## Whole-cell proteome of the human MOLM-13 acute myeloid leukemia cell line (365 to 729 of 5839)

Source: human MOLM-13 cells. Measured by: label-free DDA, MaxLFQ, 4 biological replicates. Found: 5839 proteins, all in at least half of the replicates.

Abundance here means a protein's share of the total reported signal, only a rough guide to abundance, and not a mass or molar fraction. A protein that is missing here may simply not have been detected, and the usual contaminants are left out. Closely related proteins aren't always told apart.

Gene,Protein name,Share (ppm)
SRSF7,Serine/arginine-rich splicing factor 7,550
YWHAB,14-3-3 protein beta/alpha,550
ARF1,ADP-ribosylation factor 1,550
EFTUD2,116 kDa U5 small nuclear ribonucleoprotein component,550
RARS1,"Arginine--tRNA ligase, cytoplasmic",550
PGM2,Phosphopentomutase,550
EEF1B2,Elongation factor 1-beta,550
THRAP3,Thyroid hormone receptor-associated protein 3,540
GNAI2,Guanine nucleotide-binding protein G(i) subunit alpha-2,540
PSMA1,Proteasome subunit alpha type-1,540
TXNDC5,Thioredoxin domain-containing protein 5,530
TYMP,Thymidine phosphorylase,530
KARS1,Lysine--tRNA ligase,530
HMGA1,High mobility group protein HMG-I/HMG-Y,530
RAP1B/RAP1BL,Ras-related protein Rap-1b,530
NDRG1,Protein NDRG1,530
ACAT2,"Acetyl-CoA acetyltransferase, cytosolic",530
SMC3,Structural maintenance of chromosomes protein 3,530
ILF2,Interleukin enhancer-binding factor 2,530
PPA1,Inorganic pyrophosphatase,530
U2AF2,Splicing factor U2AF 65 kDa subunit,530
PSAP,Prosaposin,520
CHD4,Chromodomain-helicase-DNA-binding protein 4,520
RPL23,Large ribosomal subunit protein uL14,520
HNRNPUL1,Heterogeneous nuclear ribonucleoprotein U-like protein 1,520
RPL28,Large ribosomal subunit protein eL28,520
HSD17B4,Peroxisomal multifunctional enzyme type 2,520
CAPZA1,F-actin-capping protein subunit alpha-1,520
PCBP2,Poly(rC)-binding protein 2,510
NOP56,Nucleolar protein 56,510
SF3B2,Splicing factor 3B subunit 2,510
RPL9,Large ribosomal subunit protein uL6,510
TFRC,Transferrin receptor protein 1,510
ESD,S-formylglutathione hydrolase,510
DHX15,ATP-dependent RNA helicase DHX15,510
RUVBL2,RuvB-like 2,510
TOP1,DNA topoisomerase 1,500
TPM4,Tropomyosin alpha-4 chain,500
LAP3,Cytosol aminopeptidase,500
COPB1,Coatomer subunit beta,500
HCLS1,Hematopoietic lineage cell-specific protein,500
RPL31,Large ribosomal subunit protein eL31,500
FMC1/LUC7L2,Protein FMC1 homolog,500
KHDRBS1,"KH domain-containing, RNA-binding, signal transduction-associated protein 1",500
DDB1,DNA damage-binding protein 1,500
RPS14,Small ribosomal subunit protein uS11,500
SDHA,"Succinate dehydrogenase [ubiquinone] flavoprotein subunit, mitochondrial",490
CACYBP,Calcyclin-binding protein,490
EIF3L,Eukaryotic translation initiation factor 3 subunit L,490
ARHGAP45,Rho GTPase-activating protein 45,490
COLGALT1,Procollagen galactosyltransferase 1,490
HNRNPAB,Heterogeneous nuclear ribonucleoprotein A/B,490
HNRNPUL2,Heterogeneous nuclear ribonucleoprotein U-like protein 2,490
FSCN1,Fascin,490
CYC1,"Cytochrome c1, heme protein, mitochondrial",490
RBBP7,Histone-binding protein RBBP7,490
TRAP1,"Heat shock protein 75 kDa, mitochondrial",490
SUB1,Activated RNA polymerase II transcriptional coactivator p15,490
RPL34,Large ribosomal subunit protein eL34,490
ARPC4,Actin-related protein 2/3 complex subunit 4,490
PSMA5,Proteasome subunit alpha type-5,480
LONP1,"Lon protease homolog, mitochondrial",480
VPS35,Vacuolar protein sorting-associated protein 35,480
UBA2,SUMO-activating enzyme subunit 2,480
SRRT,Serrate RNA effector molecule homolog,480
PPP1CA,Serine/threonine-protein phosphatase PP1-alpha catalytic subunit,470
SLC25A3,Solute carrier family 25 member 3,470
ERP44,Endoplasmic reticulum resident protein 44,470
H3-7,Histone H3-7,470
SMC1A,Structural maintenance of chromosomes protein 1A,470
MARS1,"Methionine--tRNA ligase, cytoplasmic",470
RAB11A,Ras-related protein Rab-11A,470
DLD,"Dihydrolipoyl dehydrogenase, mitochondrial",470
RPS23,Small ribosomal subunit protein uS12,470
MACF1,Microtubule actin crosslinking factor 1,460
EIF5B,Eukaryotic translation initiation factor 5B,460
PRPF19,Pre-mRNA-processing factor 19,460
AP1B1,AP-1 complex subunit beta-1,460
RAB1A,Ras-related protein Rab-1A,460
HMGN3,High mobility group nucleosome-binding domain-containing protein 3,460
RCC2,Protein RCC2,460
LRRC59,Leucine-rich repeat-containing protein 59,460
ARHGDIA,Rho GDP-dissociation inhibitor 1,460
OLA1,Obg-like ATPase 1,450
ATP5PD,"ATP synthase peripheral stalk subunit d, mitochondrial",450
DNM2,Dynamin-2,450
YBX1,Y-box-binding protein 1,450
RANBP1,Ran-specific GTPase-activating protein,450
COPG1,Coatomer subunit gamma-1,450
PSAT1,Phosphoserine aminotransferase,450
GSTO1,Glutathione S-transferase omega-1,450
TRIM72,Tripartite motif-containing protein 72,450
QARS1,Glutamine--tRNA ligase,450
PRMT1,Protein arginine N-methyltransferase 1,440
GLO1,Lactoylglutathione lyase,440
RPL32,Large ribosomal subunit protein eL32,440
PSMA7,Proteasome subunit alpha type-7,440
ARHGEF2,Rho guanine nucleotide exchange factor 2,440
SRSF6,Serine/arginine-rich splicing factor 6,440
SH3BGRL3,SH3 domain-binding glutamic acid-rich-like protein 3,440
COX5A,"Cytochrome c oxidase subunit 5A, mitochondrial",440
DOCK8,Dedicator of cytokinesis protein 8,440
NAP1L1,Nucleosome assembly protein 1-like 1,440
ACADM,"Medium-chain specific acyl-CoA dehydrogenase, mitochondrial",440
HDGF,Hepatoma-derived growth factor,430
NSF,Vesicle-fusing ATPase,430
RBM14,RNA-binding protein 14,430
NOP58,Nucleolar protein 58,430
ATP5PB,"ATP synthase peripheral stalk subunit b, mitochondrial",430
PSMD1,26S proteasome non-ATPase regulatory subunit 1,430
SAE1,SUMO-activating enzyme subunit 1,430
SF3A1,Splicing factor 3A subunit 1,430
KTN1,Kinectin,430
CDC37,Hsp90 co-chaperone Cdc37,430
BCLAF1,Bcl-2-associated transcription factor 1,420
EIF2S1,Eukaryotic translation initiation factor 2 subunit 1,420
ATP2A2,Sarcoplasmic/endoplasmic reticulum calcium ATPase 2,420
GTF2I,General transcription factor II-I,420
PFAS,Phosphoribosylformylglycinamidine synthase,420
HNRNPDL,Heterogeneous nuclear ribonucleoprotein D-like,420
G6PD,Glucose-6-phosphate 1-dehydrogenase,420
RSL1D1,Ribosomal L1 domain-containing protein 1,420
TWF2,Twinfilin-2,420
SNRNP70,U1 small nuclear ribonucleoprotein 70 kDa,420
WARS1,"Tryptophan--tRNA ligase, cytoplasmic",420
RPL27,Large ribosomal subunit protein eL27,420
IGF2R,Cation-independent mannose-6-phosphate receptor,420
SRRM2,Serine/arginine repetitive matrix protein 2,420
LASP1,LIM and SH3 domain protein 1,420
GSR,"Glutathione reductase, mitochondrial",420
PREP,Prolyl endopeptidase,410
ESYT2,Extended synaptotagmin-2,410
YWHAQ,14-3-3 protein theta,410
ABCE1,ATP-binding cassette sub-family E member 1,410
EIF4B,Eukaryotic translation initiation factor 4B,410
RPL21,Large ribosomal subunit protein eL21,410
EIF3E,Eukaryotic translation initiation factor 3 subunit E,410
LYPLA1,Acyl-protein thioesterase 1,410
ASS1,Argininosuccinate synthase,410
TTLL12,Tubulin--tyrosine ligase-like protein 12,410
CBR1,Carbonyl reductase [NADPH] 1,410
RPS21,Small ribosomal subunit protein eS21,410
PSMD11,26S proteasome non-ATPase regulatory subunit 11,410
SNRPD2,Small nuclear ribonucleoprotein Sm D2,400
RAB7A,Ras-related protein Rab-7a,400
MYL12A,Myosin regulatory light chain 12A,400
FUBP1,Far upstream element-binding protein 1,400
LMNB2,Lamin-B2,400
COPB2,Coatomer subunit beta',400
GMPS,GMP synthase [glutamine-hydrolyzing],400
VAPA,Vesicle-associated membrane protein-associated protein A,400
TMT1B,Thiol S-methyltransferase TMT1B,400
GNB1,Guanine nucleotide-binding protein G(I)/G(S)/G(T) subunit beta-1,400
PSMC4,26S proteasome regulatory subunit 6B,400
COMT,Catechol O-methyltransferase,400
BANF1,Barrier-to-autointegration factor,400
EIF3F,Eukaryotic translation initiation factor 3 subunit F,400
GGH,Gamma-glutamyl hydrolase,400
GOT2,"Aspartate aminotransferase, mitochondrial",390
ATP5F1C,"ATP synthase F(1) complex subunit gamma, mitochondrial",390
FEN1,Flap endonuclease 1,390
ELAVL1,ELAV-like protein 1,390
DBI,Acyl-CoA-binding protein,390
NDUFS3,"NADH dehydrogenase [ubiquinone] iron-sulfur protein 3, mitochondrial",390
NARS1,"Asparagine--tRNA ligase, cytoplasmic",390
G3BP1,Ras GTPase-activating protein-binding protein 1,390
DNMT1,DNA (cytosine-5)-methyltransferase 1,390
BCAP31,B-cell receptor-associated protein 31,390
B2M,Beta-2-microglobulin,390
LAMP1,Lysosome-associated membrane glycoprotein 1,390
RPS27,Small ribosomal subunit protein eS27,390
ACADVL,"Very long-chain specific acyl-CoA dehydrogenase, mitochondrial",390
RPS15,Small ribosomal subunit protein uS19,390
CNBP,CCHC-type zinc finger nucleic acid binding protein,380
STRAP,Serine-threonine kinase receptor-associated protein,380
PTPRC,Receptor-type tyrosine-protein phosphatase C,380
RRBP1,Ribosome-binding protein 1,380
UBE2V1,Ubiquitin-conjugating enzyme E2 variant 1,380
ARHGAP1,Rho GTPase-activating protein 1,380
NUP93,Nuclear pore complex protein Nup93,380
COTL1,Coactosin-like protein,380
RPL14,Large ribosomal subunit protein eL14,380
SP100,Nuclear autoantigen Sp-100,380
LTA4H,Leukotriene A-4 hydrolase,370
PSME2,Proteasome activator complex subunit 2,370
ARPC5,Actin-related protein 2/3 complex subunit 5,370
DPP3,Dipeptidyl peptidase 3,370
NAA15,"N-alpha-acetyltransferase 15, NatA auxiliary subunit",370
MKI67,Proliferation marker protein Ki-67,370
DEK,Protein DEK,370
EIF3I,Eukaryotic translation initiation factor 3 subunit I,370
UGGT1,UDP-glucose:glycoprotein glucosyltransferase 1,370
ATP6V1A,V-type proton ATPase catalytic subunit A,370
SSRP1,FACT complex subunit SSRP1,370
RPL30,Large ribosomal subunit protein eL30,370
CBX3,Chromobox protein homolog 3,370
PRDX4,Peroxiredoxin-4,370
ANP32B,Acidic leucine-rich nuclear phosphoprotein 32 family member B,370
PSMD13,26S proteasome non-ATPase regulatory subunit 13,370
SMC4,Structural maintenance of chromosomes protein 4,370
VASP,Vasodilator-stimulated phosphoprotein,370
SCP2,Sterol carrier protein 2,370
TMPO,"Lamina-associated polypeptide 2, isoform alpha",360
HMGCS1,"Hydroxymethylglutaryl-CoA synthase, cytoplasmic",360
PSMA6,Proteasome subunit alpha type-6,360
ARPC3,Actin-related protein 2/3 complex subunit 3,360
SUMO2,Small ubiquitin-related modifier 2,360
PPA2,"Inorganic pyrophosphatase 2, mitochondrial",350
ATP5PO,"ATP synthase peripheral stalk subunit OSCP, mitochondrial",350
RAB2A,Ras-related protein Rab-2A,350
ACIN1,Apoptotic chromatin condensation inducer 1,350
PDS5B,Sister chromatid cohesion protein PDS5 homolog B,350
RPS28,Small ribosomal subunit protein eS28,350
DOCK2,Dedicator of cytokinesis protein 2,350
NPEPPS,Puromycin-sensitive aminopeptidase,350
ERH,Enhancer of rudimentary homolog,350
COX5B,"Cytochrome c oxidase subunit 5B, mitochondrial",350
RTCB,RNA-splicing ligase RtcB homolog,350
EIF2S2,Eukaryotic translation initiation factor 2 subunit 2,350
FDFT1,Squalene synthase,350
TCEA1,Transcription elongation factor A protein 1,350
DUT,"Deoxyuridine 5'-triphosphate nucleotidohydrolase, mitochondrial",340
TRA2B,Transformer-2 protein homolog beta,340
SLC3A2,Amino acid transporter heavy chain SLC3A2,340
DNAJA1,DnaJ homolog subfamily A member 1,340
RNASET2,Ribonuclease T2,340
SRP14,Signal recognition particle 14 kDa protein,340
UQCRFS1/UQCRFS1P1,"Cytochrome b-c1 complex subunit Rieske, mitochondrial",340
UBR4,E3 ubiquitin-protein ligase UBR4,340
ETFB,Electron transfer flavoprotein subunit beta,340
GMFG,Glia maturation factor gamma,340
CTSD,Cathepsin D,340
GATD3,"Glutamine amidotransferase-like class 1 domain-containing protein 3, mitochondrial",340
LMAN2,Vesicular integral-membrane protein VIP36,340
NDUFS1,"NADH-ubiquinone oxidoreductase 75 kDa subunit, mitochondrial",340
LRRFIP1,Leucine-rich repeat flightless-interacting protein 1,330
TRIM25,E3 ubiquitin/ISG15 ligase TRIM25,330
AIFM1,"Apoptosis-inducing factor 1, mitochondrial",330
PSMC1,26S proteasome regulatory subunit 4,330
SMARCA5,SWI/SNF-related matrix-associated actin-dependent regulator of chromatin subfamily A member 5,330
MAT2A,S-adenosylmethionine synthase isoform type-2,330
CSDE1,Cold shock domain-containing protein E1,330
MTA2,Metastasis-associated protein MTA2,330
RNPEP,Aminopeptidase B,330
MYO1F,Unconventional myosin-If,330
FAU,Ubiquitin-like FUBI-ribosomal protein eS30 fusion protein,330
EIF3D,Eukaryotic translation initiation factor 3 subunit D,330
RPS6KA1,Ribosomal protein S6 kinase alpha-1,330
GSPT1,Eukaryotic peptide chain release factor GTP-binding subunit ERF3A,330
SPN,Leukosialin,330
RPL29,Large ribosomal subunit protein eL29,330
MT-CO2,Cytochrome c oxidase subunit 2,330
PSMD7,26S proteasome non-ATPase regulatory subunit 7,330
NACA,"Nascent polypeptide-associated complex subunit alpha, muscle-specific form",330
TOR1AIP1,Torsin-1A-interacting protein 1,320
PSMD3,26S proteasome non-ATPase regulatory subunit 3,320
EIF3G,Eukaryotic translation initiation factor 3 subunit G,320
GLOD4,Glyoxalase domain-containing protein 4,320
GRB2,Growth factor receptor-bound protein 2,320
PSMC6,26S proteasome regulatory subunit 10B,320
WDR11,WD repeat-containing protein 11,320
IPO4,Importin-4,320
MAP4,Microtubule-associated protein,320
RAD23B,UV excision repair protein RAD23 homolog B,320
EIF4A3,Eukaryotic initiation factor 4A-III,320
USP7,Ubiquitin carboxyl-terminal hydrolase 7,320
CORO7,Coronin-7,320
SMC2,Structural maintenance of chromosomes protein 2,320
UPF1,Regulator of nonsense transcripts 1,320
NAT10,RNA cytidine acetyltransferase,320
SUGT1,Protein SGT1 homolog,320
APRT,Adenine phosphoribosyltransferase,320
LMAN1,Protein ERGIC-53,320
ATP6V1B2,"V-type proton ATPase subunit B, brain isoform",320
ARHGEF1,Rho guanine nucleotide exchange factor 1,320
AHSA1,Activator of 90 kDa heat shock protein ATPase homolog 1,320
ECHS1,"Enoyl-CoA hydratase, mitochondrial",320
HDLBP,Vigilin,310
UQCRH,"Cytochrome b-c1 complex subunit 6, mitochondrial",310
CLTA,Clathrin light chain A,310
HADH,"Hydroxyacyl-coenzyme A dehydrogenase, mitochondrial",310
ERLIN2,Erlin-2,310
HSD17B10,3-hydroxyacyl-CoA dehydrogenase type-2,310
HNRNPH3,Heterogeneous nuclear ribonucleoprotein H3,310
STT3A,Dolichyl-diphosphooligosaccharide--protein glycosyltransferase subunit STT3A,310
DDT/DDTL,D-dopachrome decarboxylase,310
TNPO1,Transportin-1,310
DBNL,Drebrin-like protein,310
CHCHD3,MICOS complex subunit MIC19,310
UBE2L3,Ubiquitin-conjugating enzyme E2 L3,310
KIF5B,Kinesin-1 heavy chain,310
SNRPA,U1 small nuclear ribonucleoprotein A,310
U2AF1,Splicing factor U2AF 35 kDa subunit,310
ST13/ST13P5,Hsc70-interacting protein,310
PSPC1,Paraspeckle component 1,310
GRN,Progranulin,310
HP1BP3,Heterochromatin protein 1-binding protein 3,310
AP2A1,AP-2 complex subunit alpha-1,300
PSMA3,Proteasome subunit alpha type-3,300
USO1,General vesicular transport factor p115,300
IRF2BP2,Interferon regulatory factor 2-binding protein 2,300
RALY,RNA-binding protein Raly,300
CTSC,Dipeptidyl peptidase 1,300
SEPTIN7,Septin-7,300
RPL22,Large ribosomal subunit protein eL22,300
ALYREF,THO complex subunit 4,300
SF3A3,Splicing factor 3A subunit 3,300
MTPN,Myotrophin,300
SMCHD1,Structural maintenance of chromosomes flexible hinge domain-containing protein 1,300
PGLS,6-phosphogluconolactonase,300
IPO7,Importin-7,300
H3C1,Histone H3.1,300
PDCD11,Protein RRP5 homolog,300
ABCF1,ATP-binding cassette sub-family F member 1,300
USP5,Ubiquitin carboxyl-terminal hydrolase 5,300
SEC31A,Protein transport protein Sec31A,300
ALDH18A1,Delta-1-pyrroline-5-carboxylate synthase,300
FKBP5,Peptidyl-prolyl cis-trans isomerase FKBP5,300
LACTB2,Endoribonuclease LACTB2,300
RANGAP1,Ran GTPase-activating protein 1,300
RPL35A,Large ribosomal subunit protein eL33,300
RPA1,Replication protein A 70 kDa DNA-binding subunit,290
EIF3J,Eukaryotic translation initiation factor 3 subunit J,290
SNU13,NHP2-like protein 1,290
HEATR1,HEAT repeat-containing protein 1,290
SRSF2,Serine/arginine-rich splicing factor 2,290
NUDCD1,NudC domain-containing protein 1,290
IDH3A,"Isocitrate dehydrogenase [NAD] subunit alpha, mitochondrial",290
PRPF6,Pre-mRNA-processing factor 6,290
TIMM44,Mitochondrial import inner membrane translocase subunit TIM44,290
PUF60,Poly(U)-binding-splicing factor PUF60,290
ANXA11,Annexin A11,290
VAMP8,Vesicle-associated membrane protein 8,290
NUP98,Nuclear pore complex protein Nup98-Nup96,290
PSMC2,26S proteasome regulatory subunit 7,290
NUDT5,ADP-sugar pyrophosphatase,290
ARCN1,Coatomer subunit delta,290
SMARCC2,SWI/SNF complex subunit SMARCC2,290
G3BP2,Ras GTPase-activating protein-binding protein 2,290
MYO18A,Unconventional myosin-XVIIIa,290
PDCD4,Programmed cell death protein 4,290
BZW1,eIF5-mimic protein 2,290
PFKP,"ATP-dependent 6-phosphofructokinase, platelet type",290
IDI1,Isopentenyl-diphosphate Delta-isomerase 1,290
PRDX5,"Peroxiredoxin-5, mitochondrial",290
LBR,Delta(14)-sterol reductase LBR,290
ADAR,Double-stranded RNA-specific adenosine deaminase,280
SRP9,Signal recognition particle 9 kDa protein,280
DKC1,H/ACA ribonucleoprotein complex subunit DKC1,280
NUCB2,Nucleobindin-2,280
LARP1,La-related protein 1,280
LAMP2,Lysosome-associated membrane glycoprotein 2,280
NUP205,Nuclear pore complex protein Nup205,280
AKR1A1,Aldo-keto reductase family 1 member A1,280
NOLC1,Nucleolar and coiled-body phosphoprotein 1,280
NOMO2/NOMO3,BOS complex subunit NOMO2,280
SEC23B,Protein transport protein Sec23B,280
API5,Apoptosis inhibitor 5,280
ZC3HAV1,Zinc finger CCCH-type antiviral protein 1,280
BZW2,eIF5-mimic protein 1,280
TCOF1,Treacle protein,280
FARSB,Phenylalanine--tRNA ligase beta subunit,280
ARL8B,ADP-ribosylation factor-like protein 8B,280
PSMB1,Proteasome subunit beta type-1,280
ATAD3A,ATPase family AAA domain-containing protein 3A,280